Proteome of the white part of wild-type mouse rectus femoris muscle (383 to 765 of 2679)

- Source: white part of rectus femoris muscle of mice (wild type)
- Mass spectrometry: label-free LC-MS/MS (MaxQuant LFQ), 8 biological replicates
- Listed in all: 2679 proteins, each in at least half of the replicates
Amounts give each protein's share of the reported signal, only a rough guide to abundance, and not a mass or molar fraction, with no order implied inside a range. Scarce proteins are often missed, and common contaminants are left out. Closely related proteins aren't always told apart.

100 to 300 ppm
- Aars1 – Alanine--tRNA ligase, cytoplasmic
- Acot13 – Acyl-coenzyme A thioesterase 13
- Acp1 – Low molecular weight phosphotyrosine protein phosphatase
- Akr7a2 – Aflatoxin B1 aldehyde reductase member 2
- Anxa1 – Annexin A1
- Arf1/Arf3 – ADP-ribosylation factor 1
- Armt1 – Damage-control phosphatase ARMT1
- Atp5pf – ATP synthase peripheral stalk subunit F6, mitochondrial
- Bag3 – BAG family molecular chaperone regulator 3
- Blmh – Bleomycin hydrolase
- Blvrb – Flavin reductase (NADPH)
- Bpgm – Bisphosphoglycerate mutase
- Ca2 – Carbonic anhydrase 2
- Cab39 – Calcium-binding protein 39
- Camk2b – Calcium/calmodulin-dependent protein kinase type II subunit beta
- Carnmt1 – Carnosine N-methyltransferase
- Cavin1 – Caveolae-associated protein 1
- Cct2 – T-complex protein 1 subunit beta
- Cct5 – T-complex protein 1 subunit epsilon
- Cmbl – Carboxymethylenebutenolidase homolog
- Cops4 – COP9 signalosome complex subunit 4
- Coq8a – Atypical kinase COQ8A, mitochondrial
- Cox6c – Cytochrome c oxidase subunit 6C
- Cp – Ceruloplasmin
- Ctsb – Cathepsin B
- Cul5 – Cullin-5
- Dars1 – Aspartate--tRNA ligase, cytoplasmic
- Dnm1l – Dynamin-1-like protein
- Dpysl2 – Dihydropyrimidinase-related protein 2
- Echs1 – Enoyl-CoA hydratase, mitochondrial
- Ehbp1l1 – EH domain-binding protein 1-like protein 1
- Elob – Elongin-B
- Erp44 – Endoplasmic reticulum resident protein 44
- Fbn1 – Fibrillin-1
- Fbp2 – Fructose-1,6-bisphosphatase isozyme 2
- Fgg – Fibrinogen gamma chain
- Fhl1 – Four and a half LIM domains protein 1
- Gart – Trifunctional purine biosynthetic protein adenosine-3
- Gdi1 – Rab GDP dissociation inhibitor alpha
- Glul – Glutamine synthetase
- Gsr – Glutathione reductase, mitochondrial
- Gstm5 – Glutathione S-transferase Mu 5
- Hagh – Hydroxyacylglutathione hydrolase, mitochondrial
- Hibadh – 3-hydroxyisobutyrate dehydrogenase, mitochondrial
- Hnrnpa2b1 – Heterogeneous nuclear ribonucleoproteins A2/B1
- Hnrnpa3 – Heterogeneous nuclear ribonucleoprotein A3
- Hsp90aa1 – Heat shock protein HSP 90-alpha
- Iars2 – Isoleucine--tRNA ligase, mitochondrial
- Ide – Insulin-degrading enzyme
- Impa1 – Inositol monophosphatase 1
- Ipo5 – Importin-5
- Klhl41 – Kelch-like protein 41
- Kpnb1 – Importin subunit beta-1
- Lap3 – Cytosol aminopeptidase
- Ldhb – L-lactate dehydrogenase B chain
- Lonp1 – Lon protease homolog, mitochondrial
- Lrpap1 – Alpha-2-macroglobulin receptor-associated protein
- Lrrc20 – Leucine-rich repeat-containing protein 20
- Lypla1 – Acyl-protein thioesterase 1
- Me3 – NADP-dependent malic enzyme, mitochondrial
- Nars1 – Asparagine--tRNA ligase, cytoplasmic
- Ndufa4 – Cytochrome c oxidase subunit NDUFA4
- Ndufa9 – NADH dehydrogenase [ubiquinone] 1 alpha subcomplex subunit 9, mitochondrial
- Ndufab1 – Acyl carrier protein, mitochondrial
- Nutf2 – Nuclear transport factor 2
- Otub1 – Ubiquitin thioesterase OTUB1
- Pabpc4 – Polyadenylate-binding protein
- Pcbp1 – Poly(rC)-binding protein 1
- Pdcd6ip – Programmed cell death 6-interacting protein
- Pdhx – Pyruvate dehydrogenase protein X component, mitochondrial
- Pdia6 – Protein disulfide-isomerase A6
- Pgd – 6-phosphogluconate dehydrogenase, decarboxylating
- Plpbp – Pyridoxal phosphate homeostasis protein
- Ppa1 – Inorganic pyrophosphatase
- Ppp2ca – Serine/threonine-protein phosphatase 2A catalytic subunit alpha isoform
- Prdx4 – Peroxiredoxin-4
- Prep – Prolyl endopeptidase
- Psap – Prosaposin
- Psma3 – Proteasome subunit alpha type-3
- Psma5 – Proteasome subunit alpha type-5
- Psmb1 – Proteasome subunit beta type-1
- Psmb2 – Proteasome subunit beta type-2
- Psmb3 – Proteasome subunit beta type-3
- Psmb5 – Proteasome subunit beta type-5
- Psmc4 – 26S proteasome regulatory subunit 6B
- Psmc6 – 26S proteasome regulatory subunit 10B
- Psmd6 – 26S proteasome non-ATPase regulatory subunit 6
- Psmd7 – 26S proteasome non-ATPase regulatory subunit 7
- Rab10 – Ras-related protein Rab-10
- Rab1a – small monomeric GTPase
- Rac1/Rac3 – Ras-related C3 botulinum toxin substrate 1
- Rbpms – RNA-binding protein with multiple splicing
- Rplp2 – Large ribosomal subunit protein P2
- S100a10 – Protein S100-A10
- S100a6 – Protein S100-A6
- Smtnl2 – Smoothelin-like protein 2
- Stbd1 – Starch-binding domain-containing protein 1
- Sypl2 – Synaptophysin-like protein 2
- Tigar – Fructose-2,6-bisphosphatase TIGAR
- Tpp2 – Tripeptidyl-peptidase 2
- Trap1 – Heat shock protein 75 kDa, mitochondrial
- Ube2v2 – Ubiquitin-conjugating enzyme E2 variant 2
- Uchl3/Uchl4 – Ubiquitin carboxyl-terminal hydrolase isozyme L3
- Vim – Vimentin
- Wars1 – Tryptophan--tRNA ligase, cytoplasmic

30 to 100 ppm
- Aamdc – Mth938 domain-containing protein
- Abhd11 – sn-1-specific diacylglycerol lipase ABHD11
- Acads – Short-chain specific acyl-CoA dehydrogenase, mitochondrial
- Acadsb – Short/branched chain specific acyl-CoA dehydrogenase, mitochondrial
- Acly – ATP-citrate synthase
- Aco1 – Cytoplasmic aconitate hydratase
- Acot2 – Acyl-coenzyme A thioesterase 2, mitochondrial
- Actg1 – Actin, cytoplasmic 2
- Adh1 – Alcohol dehydrogenase 1
- Adi1 – Acireductone dioxygenase
- Adipoq – Adiponectin
- Adk – Adenosine kinase
- Aifm1 – Apoptosis-inducing factor 1, mitochondrial
- Ak2 – Adenylate kinase 2, mitochondrial
- Akr1a1 – Aldo-keto reductase family 1 member A1
- Aldh1a1 – Aldehyde dehydrogenase 1A1
- Aldh7a1 – Alpha-aminoadipic semialdehyde dehydrogenase
- Amd1/Amd2 – S-adenosylmethionine decarboxylase proenzyme 1
- Anxa3 – Annexin A3
- Anxa4 – Annexin A4
- Apeh – Acylamino-acid-releasing enzyme
- Aprt – Adenine phosphoribosyltransferase
- Arl6ip5 – PRA1 family protein 3
- As3mt – Arsenite methyltransferase
- Atox1 – Copper transport protein ATOX1
- Atp1a1 – Sodium/potassium-transporting ATPase subunit alpha-1
- Atp1b2 – Sodium/potassium-transporting ATPase subunit beta-2
- Atp5mj – ATP synthase F(0) complex subunit j, mitochondrial
- Atp6v1a – V-type proton ATPase catalytic subunit A
- Bckdha – 2-oxoisovalerate dehydrogenase subunit alpha, mitochondrial
- Bloc1s5 – Biogenesis of lysosome-related organelles complex 1 subunit 5
- Blvra – Biliverdin reductase A
- Bphl – Serine hydrolase BPHL
- Bpnt1 – 3'(2'),5'-bisphosphate nucleotidase 1
- C1qbp – Complement component 1 Q subcomponent-binding protein, mitochondrial
- Ca1 – Carbonic anhydrase 1
- Camk2a – Calcium/calmodulin-dependent protein kinase type II subunit alpha
- Camk2g – Calcium/calmodulin-dependent protein kinase type II subunit gamma
- Cap2 – Adenylyl cyclase-associated protein 2
- Capn2 – Calpain-2 catalytic subunit
- Capn3 – Calpain-3
- Cat – Catalase
- Cav1 – Caveolin-1
- Cbr2 – Carbonyl reductase [NADPH] 2
- Cct3 – T-complex protein 1 subunit gamma
- Cct4 – T-complex protein 1 subunit delta
- Cct6a – T-complex protein 1 subunit zeta
- Cct7 – T-complex protein 1 subunit eta
- Cdc42 – Cell division control protein 42 homolog
- Cdh13 – Cadherin-13
- Cdnf – Cerebral dopamine neurotrophic factor
- Cfl1 – Cofilin-1
- Cisd1 – CDGSH iron-sulfur domain-containing protein 1
- Ckmt1 – Creatine kinase U-type, mitochondrial
- Clybl – Citramalyl-CoA lyase, mitochondrial
- Cmpk1 – UMP-CMP kinase
- Col6a3 – Collagen, type VI, alpha 3
- Cops2 – COP9 signalosome complex subunit 2
- Cops3 – COP9 signalosome complex subunit 3
- Cops5 – COP9 signalosome complex subunit 5
- Cops6 – COP9 signalosome complex subunit 6
- Coq6 – Ubiquinone biosynthesis monooxygenase COQ6, mitochondrial
- Coq7 – NADPH-dependent 3-demethoxyubiquinone 3-hydroxylase, mitochondrial
- Cox5b – Cytochrome c oxidase subunit 5B, mitochondrial
- Cox6a2 – Cytochrome c oxidase subunit 6A2, mitochondrial
- Cox6b1 – Cytochrome c oxidase subunit 6B1
- Crat – Carnitine O-acetyltransferase
- Cryz – Quinone oxidoreductase
- Cst3 – Cystatin-C
- Cstb – Cystatin-B
- Cth – Cystathionine gamma-lyase
- Ctps1 – CTP synthase 1
- Cuta – Protein CutA
- Cyb5r3 – NADH-cytochrome b5 reductase 3
- Dcn – Decorin
- Dctn2 – Dynactin subunit 2
- Ddt – D-dopachrome decarboxylase
- Decr1 – 2,4-dienoyl-CoA reductase [(3E)-enoyl-CoA-producing], mitochondrial
- Dhrs7c – Dehydrogenase/reductase SDR family member 7C
- Diaph1 – Protein diaphanous homolog 1
- Dnpep – Aspartyl aminopeptidase
- Dpp3 – Dipeptidyl peptidase 3
- Dync1h1 – Cytoplasmic dynein 1 heavy chain 1
- Ecpas – Proteasome adapter and scaffold protein ECM29
- Eef1a1 – Elongation factor 1-alpha 1
- Eef1b – Elongation factor 1-beta
- Ehd2 – EH domain-containing protein 2
- Eif3a – Eukaryotic translation initiation factor 3 subunit A
- Eif3j2/Eif3j1 – Eukaryotic translation initiation factor 3 subunit J-B
- Eif4a1 – Eukaryotic initiation factor 4A-I
- Eif4b – Eukaryotic translation initiation factor 4B
- Eif4e – Eukaryotic translation initiation factor 4E
- Eif4g1 – Eukaryotic translation initiation factor 4 gamma 1
- Eloc – Elongin-C
- Eml2 – Echinoderm microtubule-associated protein-like 2
- Ephx2 – Bifunctional epoxide hydrolase 2
- Fabp5 – Fatty acid-binding protein 5
- Fahd1 – Oxaloacetate tautomerase FAHD1, mitochondrial
- Fermt2 – Fermitin family homolog 2
- Fga – Fibrinogen alpha chain
- Fgb – Fibrinogen beta chain
- Fhl3 – Four and a half LIM domains protein 3
- Fsip2 – Fibrous sheath-interacting protein 2
- Ganab – Neutral alpha-glucosidase AB
- Get3 – ATPase GET3
- Gipc1 – PDZ domain-containing protein GIPC1
- Gnb2 – Guanine nucleotide-binding protein G(I)/G(S)/G(T) subunit beta-2
- Gpd1l – Glycerol-3-phosphate dehydrogenase 1-like protein
- Gphn – Gephyrin
- Gps1 – COP9 signalosome complex subunit 1
- Gpx3 – Glutathione peroxidase 3
- Grb2 – Growth factor receptor-bound protein 2
- Gsta4 – Glutathione S-transferase A4
- Gstz1 – Maleylacetoacetate isomerase
- H2bc4/H2bc9/H2bc7/… – Histone H2B type 1-C/E/G
- H4c1 – Histone H4
- H6pd – GDH/6PGL endoplasmic bifunctional protein
- Hdhd2 – Haloacid dehalogenase-like hydrolase domain-containing protein 2
- Hhatl – Protein-cysteine N-palmitoyltransferase HHAT-like protein
- Hint2 – Adenosine 5'-monophosphoramidase HINT2
- Hmgb1 – High mobility group protein B1
- Hnrnpd – Heterogeneous nuclear ribonucleoprotein D0
- Hnrnpk – Heterogeneous nuclear ribonucleoprotein K
- Homer1 – Homer protein homolog 1
- Hspa1a – Heat shock 70 kDa protein 1A
- Hspb6 – Heat shock protein beta-6
- Hspg2 – Basement membrane-specific heparan sulfate proteoglycan core protein
- Hsph1 – Heat shock protein 105 kDa
- Hyou1 – Hypoxia up-regulated protein 1
- Iars1 – Isoleucine--tRNA ligase, cytoplasmic
- Idh1 – Isocitrate dehydrogenase [NADP] cytoplasmic
- Igha – Ig alpha chain C region
- Ilf3 – Interleukin enhancer-binding factor 3
- Isoc1 – Isochorismatase domain-containing protein 1
- Itih3 – Inter-alpha-trypsin inhibitor heavy chain H3
- Itpa – Inosine triphosphate pyrophosphatase
- Jsrp1 – Junctional sarcoplasmic reticulum protein 1
- Kars1 – Lysine--tRNA ligase
- Kif5b – Kinesin-1 heavy chain
- Klhl31 – Kelch-like protein 31
- Kpna3 – Importin subunit alpha-4
- Kyat1 – Kynurenine--oxoglutarate transaminase 1
- Lama2 – Laminin subunit alpha-2
- Lamc1 – Laminin subunit gamma-1
- Lars1 – Leucine--tRNA ligase, cytoplasmic
- Lhpp – Phospholysine phosphohistidine inorganic pyrophosphate phosphatase
- Lypla2 – Acyl-protein thioesterase 2
- Map3k20 – Mitogen-activated protein kinase kinase kinase 20
- Mapk14 – Mitogen-activated protein kinase 14
- Mat2a – S-adenosylmethionine synthase isoform type-2
- Mcts1 – Malignant T-cell-amplified sequence 1
- Mdp1 – Magnesium-dependent phosphatase 1
- Mecr – Enoyl-[acyl-carrier-protein] reductase, mitochondrial
- Mmut – Methylmalonyl-CoA mutase, mitochondrial
- Mpc1 – Mitochondrial pyruvate carrier 1
- Mpc2 – Mitochondrial pyruvate carrier 2
- Msrb3 – Methionine-R-sulfoxide reductase B3, mitochondrial
- Mtatp8 – ATP synthase F(0) complex subunit 8
- Mthfd1 – C-1-tetrahydrofolate synthase, cytoplasmic
- Mybpc1 – Myosin-binding protein C, slow-type
- Myot – Myotilin
- Myoz1 – Myozenin-1
- Nap1l4 – Nucleosome assembly protein 1-like 4
- Naxe – NAD(P)H-hydrate epimerase
- Ndufa10 – NADH dehydrogenase [ubiquinone] 1 alpha subcomplex subunit 10, mitochondrial
- Ndufa12 – NADH dehydrogenase [ubiquinone] 1 alpha subcomplex subunit 12
- Ndufa6 – NADH dehydrogenase [ubiquinone] 1 alpha subcomplex subunit 6
- Ndufa8 – NADH dehydrogenase [ubiquinone] 1 alpha subcomplex subunit 8
- Ndufb10 – NADH dehydrogenase [ubiquinone] 1 beta subcomplex subunit 10
- Ndufb4 – NADH dehydrogenase [ubiquinone] 1 beta subcomplex subunit 4
- Ndufs2 – NADH dehydrogenase [ubiquinone] iron-sulfur protein 2, mitochondrial
- Ndufs3 – NADH dehydrogenase [ubiquinone] iron-sulfur protein 3, mitochondrial
- Ndufs6 – NADH dehydrogenase [ubiquinone] iron-sulfur protein 6, mitochondrial
- Ndufs8 – NADH dehydrogenase [ubiquinone] iron-sulfur protein 8, mitochondrial
- Ndufv2 – NADH dehydrogenase [ubiquinone] flavoprotein 2, mitochondrial
- Nedd8 – Ubiquitin-like protein NEDD8
- Nid1 – Nidogen-1
- Nit2 – Omega-amidase NIT2
- Nol3 – Nucleolar protein 3
- Nqo1 – NAD(P)H dehydrogenase [quinone] 1
- Nqo2 – Ribosyldihydronicotinamide dehydrogenase [quinone]
- Nt5dc3 – 5'-nucleotidase domain-containing protein 3
- Nudt2 – Bis(5'-nucleosyl)-tetraphosphatase [asymmetrical]
- Nup85 – Nuclear pore complex protein Nup85
- Oplah – 5-oxoprolinase
- Osbp – Oxysterol-binding protein 1
- Oxsr1 – Serine/threonine-protein kinase OSR1
- Pafah1b1 – Platelet-activating factor acetylhydrolase IB subunit beta
- Pbxip1 – Pre-B-cell leukemia transcription factor-interacting protein 1
- Pcyox1 – Prenylcysteine oxidase 1
- Pdcd5 – Programmed cell death protein 5
- Pdia4 – Protein disulfide-isomerase A4
- Pdk2 – [Pyruvate dehydrogenase (acetyl-transferring)] kinase isozyme 2, mitochondrial
- Pdlim7 – PDZ and LIM domain protein 7
- Pdp1 – [Pyruvate dehydrogenase [acetyl-transferring]]-phosphatase 1, mitochondrial
- Pdpr – Pyruvate dehydrogenase phosphatase regulatory subunit, mitochondrial
- Pepd – Xaa-Pro dipeptidase
- Pfkl – ATP-dependent 6-phosphofructokinase, liver type
- Pgam1 – Phosphoglycerate mutase 1
- Pgls – 6-phosphogluconolactonase
- Phb1 – Prohibitin 1
- Phb2 – Prohibitin-2
- Plaa – Phospholipase A-2-activating protein
- Plin1 – Perilipin-1
- Pon3 – Serum paraoxonase/lactonase 3
- Ppa2 – Inorganic pyrophosphatase 2, mitochondrial
- Ppm1b – Protein phosphatase 1B
- Ppp1r7 – Protein phosphatase 1 regulatory subunit 7
- Ppp2r2a – Serine/threonine-protein phosphatase 2A 55 kDa regulatory subunit B alpha isoform
- Ppp3cb – Serine/threonine-protein phosphatase 2B catalytic subunit beta isoform
- Ppp3r1 – Calcineurin subunit B type 1
- Prelp – Prolargin
- Prkaa2 – 5'-AMP-activated protein kinase catalytic subunit alpha-2
- Prkar1a – cAMP-dependent protein kinase type I-alpha regulatory subunit
- Prps1l1 – ribose-phosphate diphosphokinase
- Prpsap1 – Phosphoribosyl pyrophosphate synthase-associated protein 1
- Prune1 – Exopolyphosphatase PRUNE1
- Psmb4 – Proteasome subunit beta type-4
- Psmb6 – Proteasome subunit beta type-6
- Psmb7 – Proteasome subunit beta type-7
- Psmd14 – 26S proteasome non-ATPase regulatory subunit 14
- Psmd4 – 26S proteasome non-ATPase regulatory subunit 4
- Psmd8 – 26S proteasome non-ATPase regulatory subunit 8
- Psme1 – Proteasome activator complex subunit 1
- Pter – N-acetyltaurine hydrolase
- Ptpn11 – Tyrosine-protein phosphatase non-receptor type 11
- Pygb – Glycogen phosphorylase, brain form
- Qars1 – Glutamine--tRNA ligase
- Rab11b – Ras-related protein Rab-11B
- Rab14 – Ras-related protein Rab-14
- Rab2a/Rab2b – Ras-related protein Rab-2A
- Rab7a – Ras-related protein Rab-7a
- Rad23b – UV excision repair protein RAD23 homolog B
- Reep5 – Receptor expression-enhancing protein 5
- Rhoa – Transforming protein RhoA
- Rida – 2-iminobutanoate/2-iminopropanoate deaminase
- Rnpep – Aminopeptidase B
- Rpia – Ribose-5-phosphate isomerase
- Rpsa – Small ribosomal subunit protein uS2
- Sars1 – Serine--tRNA ligase, cytoplasmic
- Sccpdh – Saccharopine dehydrogenase-like oxidoreductase
- Scp2 – Sterol carrier protein 2
- Scrn2 – Secernin-2
- Sec31b – Protein transport protein Sec31B
- Serpinc1 – Antithrombin-III
- Setd7 – Histone-lysine N-methyltransferase SETD7
- Slc25a11 – Mitochondrial 2-oxoglutarate/malate carrier protein
- Sod1 – Superoxide dismutase [Cu-Zn]
- Sptan1 – Spectrin alpha chain, non-erythrocytic 1
- St13 – Hsc70-interacting protein
- Stac3 – SH3 and cysteine-rich domain-containing protein 3
- Strap – Serine-threonine kinase receptor-associated protein
- Suclg2 – Succinate--CoA ligase [GDP-forming] subunit beta, mitochondrial
- Sugt1 – Protein SGT1 homolog
- Suox – Sulfite oxidase, mitochondrial
- Syncrip – Heterogeneous nuclear ribonucleoprotein Q
- Synpo2l – Synaptopodin 2-like protein
- Taco1 – Translational activator of cytochrome c oxidase 1
- Tagln – Transgelin
- Tars1 – Threonine--tRNA ligase 1, cytoplasmic
- Tcp1 – T-complex protein 1 subunit alpha
- Thop1 – Thimet oligopeptidase
- Tln2 – Talin-2
- Tmem38a – Trimeric intracellular cation channel type A
- Tppp3 – Tubulin polymerization-promoting protein family member 3
- Txnl1 – Thioredoxin-like protein 1
- Ube2k – Ubiquitin-conjugating enzyme E2 K
- Ube2m – NEDD8-conjugating enzyme Ubc12
- Ube2v1 – Ubiquitin-conjugating enzyme E2 variant 1
- Uqcr10 – Cytochrome b-c1 complex subunit 9
- Uqcrh – Cytochrome b-c1 complex subunit 6, mitochondrial
- Vapa – Vesicle-associated membrane protein-associated protein A
- Vars1 – Valine--tRNA ligase
- Vdac3 – Non-selective voltage-gated ion channel VDAC3
- Vwa5a – von Willebrand factor A domain-containing protein 5A
- Xdh – Xanthine dehydrogenase/oxidase
- Yars1 – Tyrosine--tRNA ligase, cytoplasmic
- Ywhab – 14-3-3 protein beta/alpha